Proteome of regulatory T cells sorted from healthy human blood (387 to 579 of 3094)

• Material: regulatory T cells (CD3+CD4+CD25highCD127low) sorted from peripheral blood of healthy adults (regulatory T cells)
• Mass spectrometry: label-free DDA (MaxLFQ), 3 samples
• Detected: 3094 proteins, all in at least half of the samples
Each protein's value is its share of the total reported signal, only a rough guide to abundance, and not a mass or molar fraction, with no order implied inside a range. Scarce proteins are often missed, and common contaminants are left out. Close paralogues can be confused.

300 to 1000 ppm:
{"gene": "ABHD14B", "description": "Putative protein-lysine deacylase ABHD14B"}
{"gene": "ACAA2", "description": "3-ketoacyl-CoA thiolase, mitochondrial"}
{"gene": "ACAT1", "description": "Acetyl-CoA acetyltransferase, mitochondrial"}
{"gene": "ACTG1", "description": "Actin, cytoplasmic 2"}
{"gene": "ADH5", "description": "Alcohol dehydrogenase class-3"}
{"gene": "AHCY", "description": "Adenosylhomocysteinase"}
{"gene": "AKR1A1", "description": "Aldo-keto reductase family 1 member A1"}
{"gene": "AKR1B1", "description": "Aldo-keto reductase family 1 member B1"}
{"gene": "ALOX5AP", "description": "Arachidonate 5-lipoxygenase-activating protein"}
{"gene": "API5", "description": "Apoptosis inhibitor 5"}
{"gene": "ARL6IP5", "description": "PRA1 family protein 3"}
{"gene": "ATP1A1", "description": "Sodium/potassium-transporting ATPase subunit alpha-1"}
{"gene": "ATP5F1C", "description": "ATP synthase F(1) complex subunit gamma, mitochondrial"}
{"gene": "ATP5PD", "description": "ATP synthase peripheral stalk subunit d, mitochondrial"}
{"gene": "B2M", "description": "Beta-2-microglobulin"}
{"gene": "BANF1", "description": "Barrier-to-autointegration factor"}
{"gene": "BIN1", "description": "Myc box-dependent-interacting protein 1"}
{"gene": "BIN2", "description": "Bridging integrator 2"}
{"gene": "CAPN2", "description": "Calpain-2 catalytic subunit"}
{"gene": "CD44", "description": "CD44 antigen"}
{"gene": "CDC37", "description": "Hsp90 co-chaperone Cdc37"}
{"gene": "CDV3", "description": "Protein CDV3 homolog"}
{"gene": "CNDP2", "description": "Cytosolic non-specific dipeptidase"}
{"gene": "COPA", "description": "Coatomer subunit alpha"}
{"gene": "COX4I1", "description": "Cytochrome c oxidase subunit 4 isoform 1, mitochondrial"}
{"gene": "COX5A", "description": "Cytochrome c oxidase subunit 5A, mitochondrial"}
{"gene": "COX5B", "description": "Cytochrome c oxidase subunit 5B, mitochondrial"}
{"gene": "CYRIB", "description": "CYFIP-related Rac1 interactor B"}
{"gene": "DDB1", "description": "DNA damage-binding protein 1"}
{"gene": "DLST", "description": "Dihydrolipoyllysine-residue succinyltransferase component of 2-oxoglutarate dehydrogenase complex, mitochondrial"}
{"gene": "DNAJC8", "description": "DnaJ homolog subfamily C member 8"}
{"gene": "DNM2", "description": "Dynamin-2"}
{"gene": "DOK2", "description": "Docking protein 2"}
{"gene": "ECH1", "description": "Delta(3,5)-Delta(2,4)-dienoyl-CoA isomerase, mitochondrial"}
{"gene": "EFTUD2", "description": "116 kDa U5 small nuclear ribonucleoprotein component"}
{"gene": "EIF4A3", "description": "Eukaryotic initiation factor 4A-III"}
{"gene": "ELAVL1", "description": "ELAV-like protein 1"}
{"gene": "EML4", "description": "Echinoderm microtubule-associated protein-like 4"}
{"gene": "EPRS1", "description": "Bifunctional glutamate/proline--tRNA ligase"}
{"gene": "ERH", "description": "Enhancer of rudimentary homolog"}
{"gene": "EWSR1", "description": "RNA-binding protein EWS"}
{"gene": "FUS", "description": "RNA-binding protein FUS"}
{"gene": "FYB1", "description": "FYN-binding protein 1"}
{"gene": "GBP1", "description": "Guanylate-binding protein 1"}
{"gene": "GBP2", "description": "Guanylate-binding protein 2"}
{"gene": "GRB2", "description": "Growth factor receptor-bound protein 2"}
{"gene": "GSTO1", "description": "Glutathione S-transferase omega-1"}
{"gene": "HLA-B", "description": "HLA class I histocompatibility antigen, B alpha chain"}
{"gene": "HMGA1", "description": "High mobility group protein HMG-I/HMG-Y"}
{"gene": "HMGN1", "description": "Non-histone chromosomal protein HMG-14"}
{"gene": "IMMT", "description": "MICOS complex subunit MIC60"}
{"gene": "INPP5D", "description": "Phosphatidylinositol 3,4,5-trisphosphate 5-phosphatase 1"}
{"gene": "KCNAB2", "description": "Voltage-gated potassium channel subunit beta-2"}
{"gene": "KHDRBS1", "description": "KH domain-containing, RNA-binding, signal transduction-associated protein 1"}
{"gene": "LRRFIP1", "description": "Leucine-rich repeat flightless-interacting protein 1"}
{"gene": "MIF", "description": "Macrophage migration inhibitory factor"}
{"gene": "NAP1L1", "description": "Nucleosome assembly protein 1-like 1"}
{"gene": "NDUFS1", "description": "NADH-ubiquinone oxidoreductase 75 kDa subunit, mitochondrial"}
{"gene": "NNT", "description": "NAD(P) transhydrogenase, mitochondrial"}
{"gene": "NPEPPS", "description": "Puromycin-sensitive aminopeptidase"}
{"gene": "NUP210", "description": "Nuclear pore membrane glycoprotein 210"}
{"gene": "NUTF2", "description": "Nuclear transport factor 2"}
{"gene": "PCBP2", "description": "Poly(rC)-binding protein 2"}
{"gene": "PCMT1", "description": "Protein-L-isoaspartate(D-aspartate) O-methyltransferase"}
{"gene": "PDCD4", "description": "Programmed cell death protein 4"}
{"gene": "PDIA6", "description": "Protein disulfide-isomerase A6"}
{"gene": "PRDX5", "description": "Peroxiredoxin-5, mitochondrial"}
{"gene": "PRKCSH", "description": "Glucosidase 2 subunit beta"}
{"gene": "PRPS1", "description": "Ribose-phosphate pyrophosphokinase 1"}
{"gene": "PSMA1", "description": "Proteasome subunit alpha type-1"}
{"gene": "PSMA5", "description": "Proteasome subunit alpha type-5"}
{"gene": "PSMA6", "description": "Proteasome subunit alpha type-6"}
{"gene": "PSMA7", "description": "Proteasome subunit alpha type-7"}
{"gene": "PSMB1", "description": "Proteasome subunit beta type-1"}
{"gene": "PSMC2", "description": "26S proteasome regulatory subunit 7"}
{"gene": "PSMD2", "description": "26S proteasome non-ATPase regulatory subunit 2"}
{"gene": "RAB11B/RAB11A", "description": "Ras-related protein Rab-11B"}
{"gene": "RAB1B", "description": "Ras-related protein Rab-1B"}
{"gene": "RAD23B", "description": "UV excision repair protein RAD23 homolog B"}
{"gene": "RANBP1", "description": "Ran-specific GTPase-activating protein"}
{"gene": "RBBP4", "description": "Histone-binding protein RBBP4"}
{"gene": "RBM14", "description": "RNA-binding protein 14"}
{"gene": "RHOG", "description": "Rho-related GTP-binding protein RhoG"}
{"gene": "RNH1", "description": "Ribonuclease inhibitor"}
{"gene": "RPL11", "description": "Large ribosomal subunit protein uL5"}
{"gene": "RPL19", "description": "Large ribosomal subunit protein eL19"}
{"gene": "RPL23A", "description": "Large ribosomal subunit protein uL23"}
{"gene": "RPL24", "description": "Large ribosomal subunit protein eL24"}
{"gene": "RPL27", "description": "Large ribosomal subunit protein eL27"}
{"gene": "RPL27A", "description": "Large ribosomal subunit protein uL15"}
{"gene": "RPL30", "description": "Large ribosomal subunit protein eL30"}
{"gene": "RPLP1", "description": "Large ribosomal subunit protein P1"}
{"gene": "RPN1", "description": "Dolichyl-diphosphooligosaccharide--protein glycosyltransferase subunit 1"}
{"gene": "RTCB", "description": "RNA-splicing ligase RtcB homolog"}
{"gene": "RUVBL1", "description": "RuvB-like 1"}
{"gene": "SDHA", "description": "Succinate dehydrogenase [ubiquinone] flavoprotein subunit, mitochondrial"}
{"gene": "SF1", "description": "Splicing factor 1"}
{"gene": "SH3BP1", "description": "SH3 domain-binding protein 1"}
{"gene": "SLC25A24", "description": "Mitochondrial adenyl nucleotide antiporter SLC25A24"}
{"gene": "SLFN5", "description": "Schlafen family member 5"}
{"gene": "SMC3", "description": "Structural maintenance of chromosomes protein 3"}
{"gene": "SMCHD1", "description": "Structural maintenance of chromosomes flexible hinge domain-containing protein 1"}
{"gene": "SNRPD1", "description": "Small nuclear ribonucleoprotein Sm D1"}
{"gene": "SRP9", "description": "Signal recognition particle 9 kDa protein"}
{"gene": "SRSF2", "description": "Serine/arginine-rich splicing factor 2"}
{"gene": "STMN1", "description": "Stathmin"}
{"gene": "SUCLG2", "description": "Succinate--CoA ligase [GDP-forming] subunit beta, mitochondrial"}
{"gene": "SUMO2", "description": "Small ubiquitin-related modifier 2"}
{"gene": "TUBA1C", "description": "Tubulin alpha-1C chain"}
{"gene": "U2AF2", "description": "Splicing factor U2AF 65 kDa subunit"}
{"gene": "UBA2", "description": "SUMO-activating enzyme subunit 2"}
{"gene": "UBE2I", "description": "SUMO-conjugating enzyme UBC9"}
{"gene": "UBE2L3", "description": "Ubiquitin-conjugating enzyme E2 L3"}
{"gene": "UGGT1", "description": "UDP-glucose:glycoprotein glucosyltransferase 1"}
{"gene": "UQCRC2", "description": "Cytochrome b-c1 complex subunit 2, mitochondrial"}
{"gene": "VDAC1", "description": "Non-selective voltage-gated ion channel VDAC1"}
{"gene": "VDAC2", "description": "Non-selective voltage-gated ion channel VDAC2"}
{"gene": "WAS", "description": "Actin nucleation-promoting factor WAS"}
{"gene": "XPO1", "description": "Exportin-1"}
{"gene": "YBX1", "description": "Y-box-binding protein 1"}
{"gene": "YWHAQ", "description": "14-3-3 protein theta"}
{"gene": "ZAP70", "description": "Tyrosine-protein kinase ZAP-70"}
{"gene": "ZYX", "description": "Zyxin"}

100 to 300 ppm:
{"symbol": "ACADVL", "protein_name": "Very long-chain specific acyl-CoA dehydrogenase, mitochondrial"}
{"symbol": "ACAP1", "protein_name": "Arf-GAP with coiled-coil, ANK repeat and PH domain-containing protein 1"}
{"symbol": "ACIN1", "protein_name": "Apoptotic chromatin condensation inducer in the nucleus"}
{"symbol": "ACLY", "protein_name": "ATP-citrate synthase"}
{"symbol": "ADAR", "protein_name": "Double-stranded RNA-specific adenosine deaminase"}
{"symbol": "ADD1", "protein_name": "Alpha-adducin"}
{"symbol": "ATP2A3", "protein_name": "Sarcoplasmic/endoplasmic reticulum calcium ATPase 3"}
{"symbol": "CAPN1", "protein_name": "Calpain-1 catalytic subunit"}
{"symbol": "CAPNS1", "protein_name": "Calpain small subunit 1"}
{"symbol": "CENPF", "protein_name": "Centromere protein F"}
{"symbol": "CHD4", "protein_name": "Chromodomain-helicase-DNA-binding protein 4"}
{"symbol": "COPG1", "protein_name": "Coatomer subunit gamma-1"}
{"symbol": "COX6B1", "protein_name": "Cytochrome c oxidase subunit 6B1"}
{"symbol": "CRLF3", "protein_name": "Cytokine receptor-like factor 3"}
{"symbol": "CYCS", "protein_name": "Cytochrome c"}
{"symbol": "DARS1", "protein_name": "Aspartate--tRNA ligase, cytoplasmic"}
{"symbol": "DDX3X", "protein_name": "ATP-dependent RNA helicase DDX3X"}
{"symbol": "DEF6", "protein_name": "Differentially expressed in FDCP 6 homolog"}
{"symbol": "DEK", "protein_name": "Protein DEK"}
{"symbol": "EIF3B", "protein_name": "Eukaryotic translation initiation factor 3 subunit B"}
{"symbol": "EIF4A2", "protein_name": "Eukaryotic initiation factor 4A-II"}
{"symbol": "ELMO1", "protein_name": "Engulfment and cell motility protein 1"}
{"symbol": "ETFA", "protein_name": "Electron transfer flavoprotein subunit alpha, mitochondrial"}
{"symbol": "FH", "protein_name": "Fumarate hydratase, mitochondrial"}
{"symbol": "GATD3", "protein_name": "Glutamine amidotransferase-like class 1 domain-containing protein 3, mitochondrial"}
{"symbol": "GCN1", "protein_name": "Stalled ribosome sensor GCN1"}
{"symbol": "GDI1", "protein_name": "Rab GDP dissociation inhibitor alpha"}
{"symbol": "H2AC21", "protein_name": "Histone H2A type 2-B"}
{"symbol": "H3C15", "protein_name": "Histone H3.2"}
{"symbol": "MAPK1", "protein_name": "Mitogen-activated protein kinase 1"}
{"symbol": "MTA2", "protein_name": "Metastasis-associated protein MTA2"}
{"symbol": "MYO18A", "protein_name": "Unconventional myosin-XVIIIa"}
{"symbol": "MYO1F", "protein_name": "Unconventional myosin-If"}
{"symbol": "NASP", "protein_name": "Nuclear autoantigenic sperm protein"}
{"symbol": "NIBAN1", "protein_name": "Protein Niban 1"}
{"symbol": "PDIA4", "protein_name": "Protein disulfide-isomerase A4"}
{"symbol": "PPA1", "protein_name": "Inorganic pyrophosphatase"}
{"symbol": "PSMA3", "protein_name": "Proteasome subunit alpha type-3"}
{"symbol": "PSMB4", "protein_name": "Proteasome subunit beta type-4"}
{"symbol": "PSMC5", "protein_name": "26S proteasome regulatory subunit 8"}
{"symbol": "PSMC6", "protein_name": "26S proteasome regulatory subunit 10B"}
{"symbol": "PYGB", "protein_name": "Glycogen phosphorylase, brain form"}
{"symbol": "RAB7A", "protein_name": "Ras-related protein Rab-7a"}
{"symbol": "RCSD1", "protein_name": "CapZ-interacting protein"}
{"symbol": "RPL18A", "protein_name": "Large ribosomal subunit protein eL20"}
{"symbol": "RPL26", "protein_name": "Large ribosomal subunit protein uL24"}
{"symbol": "RPL28", "protein_name": "Large ribosomal subunit protein eL28"}
{"symbol": "RPL36", "protein_name": "Large ribosomal subunit protein eL36"}
{"symbol": "RPL9", "protein_name": "Large ribosomal subunit protein uL6"}
{"symbol": "RPS15A", "protein_name": "Small ribosomal subunit protein uS8"}
{"symbol": "RPS20", "protein_name": "Small ribosomal subunit protein uS10"}
{"symbol": "RPS21", "protein_name": "Small ribosomal subunit protein eS21"}
{"symbol": "RUVBL2", "protein_name": "RuvB-like 2"}
{"symbol": "SAFB", "protein_name": "Scaffold attachment factor B1"}
{"symbol": "SFXN1", "protein_name": "Sideroflexin-1"}
{"symbol": "SNRPD2", "protein_name": "Small nuclear ribonucleoprotein Sm D2"}
{"symbol": "SNU13", "protein_name": "NHP2-like protein 1"}
{"symbol": "SRSF6", "protein_name": "Serine/arginine-rich splicing factor 6"}
{"symbol": "SSRP1", "protein_name": "FACT complex subunit SSRP1"}
{"symbol": "STAT5A", "protein_name": "Signal transducer and activator of transcription 5A"}
{"symbol": "SYNE2", "protein_name": "Nesprin-2"}
{"symbol": "TAP1", "protein_name": "Antigen peptide transporter 1"}
{"symbol": "TARDBP", "protein_name": "TAR DNA-binding protein 43"}
{"symbol": "TBCA", "protein_name": "Tubulin-specific chaperone A"}
{"symbol": "THRAP3", "protein_name": "Thyroid hormone receptor-associated protein 3"}
{"symbol": "TMOD3", "protein_name": "Tropomodulin-3"}
{"symbol": "TOR1AIP1", "protein_name": "Torsin-1A-interacting protein 1"}
{"symbol": "TPT1", "protein_name": "Translationally-controlled tumor protein"}
{"symbol": "TRA2B", "protein_name": "Transformer-2 protein homolog beta"}
{"symbol": "VARS1", "protein_name": "Valine--tRNA ligase"}